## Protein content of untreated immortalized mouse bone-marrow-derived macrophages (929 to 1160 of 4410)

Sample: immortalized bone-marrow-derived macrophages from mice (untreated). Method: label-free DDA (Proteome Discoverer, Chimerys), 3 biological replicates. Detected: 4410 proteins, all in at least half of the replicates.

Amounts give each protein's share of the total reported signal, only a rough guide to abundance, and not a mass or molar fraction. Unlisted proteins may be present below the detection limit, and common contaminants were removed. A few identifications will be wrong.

Rank,Symbol,Name,Amount (%)
929,Kif5b,Kinesin-1 heavy chain,0.016
930,Ampd2,AMP deaminase 2,0.016
931,Sec23b,Protein transport protein Sec23B,0.016
932,Edc4,Enhancer of mRNA-decapping protein 4,0.016
933,Atg2b,Autophagy-related protein 2 homolog B,0.016
934,Prkcd,Protein kinase C delta type,0.016
935,Sarnp,SAP domain-containing ribonucleoprotein,0.016
936,Apeh,Acylamino-acid-releasing enzyme,0.016
937,Ddx39a,ATP-dependent RNA helicase DDX39A,0.016
938,Lap3,Cytosol aminopeptidase,0.016
939,Nop56,Nucleolar protein 56,0.016
940,Ankrd17,Ankyrin repeat domain-containing protein 17,0.016
941,Acads,"Short-chain specific acyl-CoA dehydrogenase, mitochondrial",0.016
942,Cdk5rap3,CDK5 regulatory subunit-associated protein 3,0.016
943,Ddx19a,ATP-dependent RNA helicase DDX19A,0.016
944,Nmt1,Glycylpeptide N-tetradecanoyltransferase 1,0.016
945,Cdc5l,Cell division cycle 5-like protein,0.016
946,Chd4,Chromodomain-helicase-DNA-binding protein 4,0.016
947,Csrp1,Cysteine and glycine-rich protein 1,0.016
948,Twf2,Twinfilin-2,0.016
949,Pacsin2,Protein kinase C and casein kinase substrate in neurons protein 2,0.016
950,Mrpl12,Large ribosomal subunit protein bL12m,0.016
951,Safb2,Scaffold attachment factor B2,0.015
952,Trip12,E3 ubiquitin-protein ligase TRIP12,0.015
953,Arhgef1,Rho guanine nucleotide exchange factor 1,0.015
954,Rbm3,RNA-binding protein 3,0.015
955,Chchd2,Coiled-coil-helix-coiled-coil-helix domain-containing protein 2,0.015
956,Acsl4,Long-chain-fatty-acid--CoA ligase 4,0.015
957,Pik3ap1,Phosphoinositide 3-kinase adapter protein 1,0.015
958,Raver1,Ribonucleoprotein PTB-binding 1,0.015
959,Klc1,Kinesin light chain 1,0.015
960,Acp1,Low molecular weight phosphotyrosine protein phosphatase,0.015
961,Mapk14,Mitogen-activated protein kinase 14,0.015
962,Nifk,MKI67 FHA domain-interacting nucleolar phosphoprotein,0.015
963,Atp6v1f,V-type proton ATPase subunit F,0.015
964,Lrrc40,Leucine-rich repeat-containing protein 40,0.015
965,Hadhb,"Trifunctional enzyme subunit beta, mitochondrial",0.015
966,Hspa14,Heat shock 70 kDa protein 14,0.015
967,Agps,"Alkyldihydroxyacetonephosphate synthase, peroxisomal",0.015
968,Adprh,ADP-ribosylhydrolase ARH1,0.015
969,Sf1,Splicing factor 1,0.015
970,Colgalt1,Procollagen galactosyltransferase 1,0.015
971,Lcp2,Lymphocyte cytosolic protein 2,0.015
972,Ap3d1,AP-3 complex subunit delta-1,0.015
973,G3bp2,Ras GTPase-activating protein-binding protein 2,0.015
974,Hmox1,Heme oxygenase 1,0.015
975,Sart3,"Spliceosome associated factor 3, U4/U6 recycling protein",0.015
976,Msh2,DNA mismatch repair protein Msh2,0.015
977,Spp1,Osteopontin,0.015
978,Acadvl,"Very long-chain specific acyl-CoA dehydrogenase, mitochondrial",0.015
979,Psmd9,26S proteasome non-ATPase regulatory subunit 9,0.015
980,Pfdn2,Prefoldin subunit 2,0.015
981,Gemin5,Gem-associated protein 5,0.015
982,Tpd52l2,Tumor protein D54,0.015
983,Syk,Tyrosine-protein kinase SYK,0.015
984,Supt5h,Transcription elongation factor SPT5,0.015
985,Gripap1,GRIP1-associated protein 1,0.015
986,Cab39,Calcium-binding protein 39,0.015
987,Sec23ip,SEC23-interacting protein,0.015
988,Dlat,"Dihydrolipoyllysine-residue acetyltransferase component of pyruvate dehydrogenase complex, mitochondrial",0.015
989,Cmpk2,"UMP-CMP kinase 2, mitochondrial",0.015
990,Was,Actin nucleation-promoting factor WAS,0.015
991,Acaa2,"3-ketoacyl-CoA thiolase, mitochondrial",0.014
992,Nudt21,Cleavage and polyadenylation specificity factor subunit 5,0.014
993,Ppp6r3,Serine/threonine-protein phosphatase 6 regulatory subunit 3,0.014
994,Papola,Poly(A) polymerase alpha,0.014
995,Gmfb,Glia maturation factor beta,0.014
996,Pold1,DNA polymerase delta catalytic subunit,0.014
997,Lmnb2,Lamin-B2,0.014
998,Ptpa,Serine/threonine-protein phosphatase 2A activator,0.014
999,Prpf40a,Pre-mRNA-processing factor 40 homolog A,0.014
1000,Snrpb,Small nuclear ribonucleoprotein-associated protein B,0.014
1001,Rab1a,Ras-related protein Rab-1A,0.014
1002,Trim25,E3 ubiquitin/ISG15 ligase TRIM25,0.014
1003,Jpt1,Jupiter microtubule associated homolog 1,0.014
1004,Cd2ap,CD2-associated protein,0.014
1005,Mrto4,mRNA turnover protein 4 homolog,0.014
1006,Me2,"NAD-dependent malic enzyme, mitochondrial",0.014
1007,Gsdmd,Gasdermin-D,0.014
1008,Cops2,COP9 signalosome complex subunit 2,0.014
1009,Copg2,Coatomer subunit gamma-2,0.014
1010,Prps2,Ribose-phosphate pyrophosphokinase 2,0.014
1011,Esrra,Steroid hormone receptor ERR1,0.014
1012,Ccdc88b,Coiled-coil domain-containing protein 88B,0.014
1013,Glo1,Lactoylglutathione lyase,0.014
1014,Acadm,"Medium-chain specific acyl-CoA dehydrogenase, mitochondrial",0.014
1015,Larp1,La-related protein 1,0.014
1016,Mob1b,MOB kinase activator 1B,0.014
1017,Gba1,Lysosomal acid glucosylceramidase,0.014
1018,Dock10,Dedicator of cytokinesis protein 10,0.014
1019,Arfip1,Arfaptin-1,0.014
1020,Rpl28,Large ribosomal subunit protein eL28,0.014
1021,Cdk2,Cyclin-dependent kinase 2,0.014
1022,Tbcd,Tubulin-specific chaperone D,0.014
1023,Cryz,Quinone oxidoreductase,0.014
1024,Ddx42,ATP-dependent RNA helicase DDX42,0.014
1025,Smc4,Structural maintenance of chromosomes protein 4,0.014
1026,Peak1,Inactive tyrosine-protein kinase PEAK1,0.014
1027,Apobec3,DNA dC->dU-editing enzyme APOBEC-3,0.014
1028,Vdac2,Non-selective voltage-gated ion channel VDAC2,0.014
1029,Rps19bp1,Active regulator of SIRT1,0.014
1030,Sqstm1,Sequestosome-1,0.014
1031,Ap2a2,AP-2 complex subunit alpha-2,0.014
1032,Sgta,Small glutamine-rich tetratricopeptide repeat-containing protein alpha,0.014
1033,Gys1,"Glycogen [starch] synthase, muscle",0.014
1034,Pdxdc1,Pyridoxal-dependent decarboxylase domain-containing protein 1,0.014
1035,Rcc1,Regulator of chromosome condensation,0.014
1036,Snu13,NHP2-like protein 1,0.014
1037,Sdhb,"Succinate dehydrogenase [ubiquinone] iron-sulfur subunit, mitochondrial",0.013
1038,Arhgap45,Rho GTPase-activating protein 45,0.013
1039,Qki,KH domain-containing RNA-binding protein QKI,0.013
1040,Clip2,CAP-Gly domain-containing linker protein 2,0.013
1041,Arrb2,Beta-arrestin-2,0.013
1042,Rpl37a,Large ribosomal subunit protein eL43,0.013
1043,Golga3,Golgin subfamily A member 3,0.013
1044,Stard3,StAR-related lipid transfer protein 3,0.013
1045,Canx,Calnexin,0.013
1046,Nol6,Nucleolar protein 6,0.013
1047,Cul3,Cullin-3,0.013
1048,Ncf1,Neutrophil cytosol factor 1,0.013
1049,Btk,Tyrosine-protein kinase BTK,0.013
1050,Acod1,Cis-aconitate decarboxylase,0.013
1051,Mta2,Metastasis-associated protein MTA2,0.013
1052,Wdr43,WD repeat-containing protein 43,0.013
1053,Birc6,Dual E2 ubiquitin-conjugating enzyme/E3 ubiquitin-protein ligase BIRC6,0.013
1054,Aldh16a1,Aldehyde dehydrogenase family 16 member A1,0.013
1055,Rrp12,RRP12-like protein,0.013
1056,Ipo4,Importin-4,0.013
1057,Vps35l,VPS35 endosomal protein-sorting factor-like,0.013
1058,Myg1,MYG1 exonuclease,0.013
1059,Rbm47,RNA-binding protein 47,0.013
1060,Arhgef6,Rho guanine nucleotide exchange factor 6,0.013
1061,Fkbp15,FK506-binding protein 15,0.013
1062,Ncbp1,Nuclear cap-binding protein subunit 1,0.013
1063,Renbp,N-acylglucosamine 2-epimerase,0.013
1064,Akr1b8,Aldose reductase-related protein 2,0.013
1065,Spag9,C-Jun-amino-terminal kinase-interacting protein 4,0.013
1066,Timm13,Mitochondrial import inner membrane translocase subunit Tim13,0.013
1067,Kpna4,Importin subunit alpha-3,0.013
1068,S100a10,Protein S100-A10,0.013
1069,Immt,MICOS complex subunit Mic60,0.013
1070,Ripk3,Receptor-interacting serine/threonine-protein kinase 3,0.013
1071,Echs1,"Enoyl-CoA hydratase, mitochondrial",0.013
1072,Sf3a3,Splicing factor 3A subunit 3,0.013
1073,Xpot,Exportin-T,0.013
1074,Arhgap1,Rho GTPase-activating protein 1,0.013
1075,Tbc1d15,TBC1 domain family member 15,0.013
1076,Snrnp40,U5 small nuclear ribonucleoprotein 40 kDa protein,0.013
1077,Banf1,Barrier-to-autointegration factor,0.013
1078,Rfc4,Replication factor C subunit 4,0.013
1079,Csf1r,Macrophage colony-stimulating factor 1 receptor,0.013
1080,Sart1,U4/U6.U5 tri-snRNP-associated protein 1,0.013
1081,Ubxn1,UBX domain-containing protein 1,0.013
1082,Washc2,WASH complex subunit 2,0.013
1083,Son,Protein SON,0.013
1084,Atp6v0d1,V-type proton ATPase subunit d 1,0.013
1085,Ftsj3,pre-rRNA 2'-O-ribose RNA methyltransferase FTSJ3,0.012
1086,C5ar1,C5a anaphylatoxin chemotactic receptor 1,0.012
1087,Lgals3bp,Galectin-3-binding protein,0.012
1088,Cdk4,Cyclin-dependent kinase 4,0.012
1089,Sucla2,"Succinate--CoA ligase [ADP-forming] subunit beta, mitochondrial",0.012
1090,Cpne3,Copine-3,0.012
1091,Myo1e,Unconventional myosin-Ie,0.012
1092,Capn2,Calpain-2 catalytic subunit,0.012
1093,Gmds,"GDP-mannose 4,6 dehydratase",0.012
1094,Dnpep,Aspartyl aminopeptidase,0.012
1095,Snx3,Sorting nexin-3,0.012
1096,Xpo7,Exportin-7,0.012
1097,Dusp3,Dual specificity protein phosphatase 3,0.012
1098,Stk4,Serine/threonine-protein kinase 4,0.012
1099,Timm9,Mitochondrial import inner membrane translocase subunit Tim9,0.012
1100,Impdh1,Inosine-5'-monophosphate dehydrogenase 1,0.012
1101,Cfdp1,Craniofacial development protein 1,0.012
1102,Casp1,Caspase-1,0.012
1103,Flot1,Flotillin-1,0.012
1104,Ogt,UDP-N-acetylglucosamine--peptide N-acetylglucosaminyltransferase 110 kDa subunit,0.012
1105,Wdr18,WD repeat-containing protein 18,0.012
1106,Cstf2,Cleavage stimulation factor subunit 2,0.012
1107,Lnpep,Leucyl-cystinyl aminopeptidase,0.012
1108,Pitpnb,Phosphatidylinositol transfer protein beta isoform,0.012
1109,Rps5,Small ribosomal subunit protein uS7,0.012
1110,U2af2,Splicing factor U2AF 65 kDa subunit,0.012
1111,Anxa11,Annexin A11,0.012
1112,Naa25,"N-alpha-acetyltransferase 25, NatB auxiliary subunit",0.012
1113,Myof,Myoferlin,0.012
1114,Tubb6,Tubulin beta-6 chain,0.012
1115,Metap2,Methionine aminopeptidase 2,0.012
1116,Ilf2,Interleukin enhancer-binding factor 2,0.012
1117,Tomm34,Mitochondrial import receptor subunit TOM34,0.012
1118,Pfdn5,Prefoldin subunit 5,0.012
1119,Epb41,Protein 4.1,0.012
1120,Cherp,Calcium homeostasis endoplasmic reticulum protein,0.012
1121,Skic8,Superkiller complex protein 8,0.012
1122,Nup107,Nuclear pore complex protein Nup107,0.012
1123,Pea15,Astrocytic phosphoprotein PEA-15,0.012
1124,Cbfb,Core-binding factor subunit beta,0.012
1125,Prmt5,Protein arginine N-methyltransferase 5,0.012
1126,Atp5pb,"ATP synthase peripheral stalk subunit b, mitochondrial",0.012
1127,Erh,Enhancer of rudimentary homolog,0.012
1128,Dlgap4,Disks large-associated protein 4,0.012
1129,Ddi2,Protein DDI1 homolog 2,0.012
1130,Actl6a,Actin-like protein 6A,0.012
1131,Oxsr1,Serine/threonine-protein kinase OSR1,0.012
1132,Hcfc1,Host cell factor 1,0.012
1133,Ppil1,Peptidyl-prolyl cis-trans isomerase-like 1,0.012
1134,Kpna2,Importin subunit alpha-1,0.012
1135,Tbca,Tubulin-specific chaperone A,0.012
1136,Arpp19,cAMP-regulated phosphoprotein 19,0.012
1137,Tsnax,Translin-associated protein X,0.012
1138,Stk24,Serine/threonine-protein kinase 24,0.012
1139,Adk,Adenosine kinase,0.012
1140,Msh6,DNA mismatch repair protein Msh6,0.012
1141,Txlna,Alpha-taxilin,0.012
1142,Acsl1,Long-chain-fatty-acid--CoA ligase 1,0.012
1143,Nudcd2,NudC domain-containing protein 2,0.012
1144,Eif2b2,Translation initiation factor eIF2B subunit beta,0.012
1145,Pnn,Pinin,0.012
1146,Rbm17,Splicing factor 45,0.012
1147,Brox,BRO1 domain-containing protein BROX,0.012
1148,Mtrex,Exosome RNA helicase MTR4,0.011
1149,Apbb1ip,Amyloid beta A4 precursor protein-binding family B member 1-interacting protein,0.011
1150,Bag6,Large proline-rich protein BAG6,0.011
1151,Hmgcl,"Hydroxymethylglutaryl-CoA lyase, mitochondrial",0.011
1152,Rad50,DNA repair protein RAD50,0.011
1153,Rabep1,Rab GTPase-binding effector protein 1,0.011
1154,Ppp3ca,Protein phosphatase 3 catalytic subunit alpha,0.011
1155,Pcmt1,Protein-L-isoaspartate(D-aspartate) O-methyltransferase,0.011
1156,Sh3bp1,SH3 domain-binding protein 1,0.011
1157,H2-D1,"H-2 class I histocompatibility antigen, D-B alpha chain",0.011
1158,Nop16,Nucleolar protein 16,0.011
1159,Cpne1,Copine-1,0.011
1160,Irf2bp2,Interferon regulatory factor 2-binding protein 2,0.011